# Caenorhabditis elegans UDP-glucuronosyltransferase (ugt-49)

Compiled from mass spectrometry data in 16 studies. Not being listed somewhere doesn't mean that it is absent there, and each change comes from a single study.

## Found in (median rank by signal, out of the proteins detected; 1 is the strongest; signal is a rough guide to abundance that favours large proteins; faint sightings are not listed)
adult worm [no. 830 of 2100 (1 study)]
intestine [no. 940 of 2100 (1 study)]
young adult [no. 1500 of 5200 (2 studies)]
whole animal [no. 1900 of 5500 (2 studies, 1500 to 2200)]
whole body [no. 1900 of 4900 (2 studies, 1700 to 2100)]
whole organism [no. 1900 of 3800 (5 studies, 1200 to 2700)]
larva [no. 1800 of 3300 (1 study)]

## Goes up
daf-2(e1370) vs wild type, both at day 15 of adulthood, in whole adult C. elegans worms: 7.3× (n=4)

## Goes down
adult day 10 vs adult day 1, in single whole adult Caenorhabditis elegans worms: 3.5× (n=10)
adult day 5 vs adult day 1, in single whole adult Caenorhabditis elegans worms: 3.5× (n=11)
UV-B (60 mJ/cm2, 6 h) vs mock treatment, in whole L1 larvae of Caenorhabditis elegans (wild type N2): 2.4× (n=5)
UV-B (60 mJ/cm2, 6 h) vs mock treatment, in whole L1 larvae of Caenorhabditis elegans lin-52(n771) mutants: 2.5× (n=5)
added Sip1 vs no added chaperone, in soluble fraction of lysate from non-synchronized hsp-17 deletion Caenorhabditis elegans heated at 37 °C: 1.9× (n=4)

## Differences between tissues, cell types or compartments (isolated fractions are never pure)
gonad vs intestine, tissue pooled from five worms, in Caenorhabditis elegans: 43× lower (n=4)
gonad vs intestine, in Caenorhabditis elegans: quantified only in intestine (n=3)